Title: Proteins released from U1 snRNA by targeted RNase H digestion in UV-crosslinked human HCT116 colon cancer cells

TREX identifies proteins bound directly to a chosen RNA. Human HCT116 colorectal carcinoma cells are UV-C irradiated to covalently link RNAs to the proteins touching them, and RNA–protein adducts are isolated from the interface of repeated TRIZOL–chloroform phase separations. Antisense DNA oligonucleotides tiling the U1 small nuclear RNA, the RNA core of the U1 snRNP that recognises 5′ splice sites, then direct RNase H to cut that RNA, and the proteins freed into the organic phase are measured. Controls are processed identically but without RNase H, so proteins higher after digestion are candidate direct U1 binders.

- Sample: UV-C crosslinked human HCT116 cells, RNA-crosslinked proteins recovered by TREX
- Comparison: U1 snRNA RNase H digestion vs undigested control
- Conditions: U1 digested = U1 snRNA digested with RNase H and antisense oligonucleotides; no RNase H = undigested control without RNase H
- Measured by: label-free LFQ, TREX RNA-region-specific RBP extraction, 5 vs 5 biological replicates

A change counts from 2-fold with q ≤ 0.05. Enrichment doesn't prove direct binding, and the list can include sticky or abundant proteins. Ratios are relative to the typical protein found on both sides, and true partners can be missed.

Of 1760 proteins compared, 4 were enriched.

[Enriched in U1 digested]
symbol,accession,description,fold,consistent replicates
SNRPG/SNRPGP15,P62308,Small nuclear ribonucleoprotein G,12-fold,5/5
SF3A1,Q15459,Splicing factor 3A subunit 1,4-fold,5/5
SNRPA,P09012,U1 small nuclear ribonucleoprotein A,3.1-fold,5/5
SNRNP70,P08621,U1 small nuclear ribonucleoprotein 70 kDa,2.3-fold,5/5

Three of the released proteins are U1 snRNP components: the Sm ring protein SNRPG and the U1-specific SNRPA and SNRNP70, which bind U1 stem-loops directly. SF3A1 belongs to the U2 snRNP but is known to contact U1 snRNA during early spliceosome assembly. The antisense oligonucleotides can also partially cleave two snoRNAs, SNORA74A and SNORA74B, which resemble U1 in sequence, though these are far less abundant than U1.